== wasla (Actin nucleation-promoting factor WASL), Danio rerio ==

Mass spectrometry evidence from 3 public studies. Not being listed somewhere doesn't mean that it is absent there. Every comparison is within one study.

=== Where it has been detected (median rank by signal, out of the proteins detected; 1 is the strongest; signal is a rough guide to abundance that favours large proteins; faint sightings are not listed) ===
  liver	no. 1400 of 5200 (1 study)
  PAC2 cells	no. 3300 of 6400 (1 study)
  ventricle	no. 3500 of 5000 (1 study)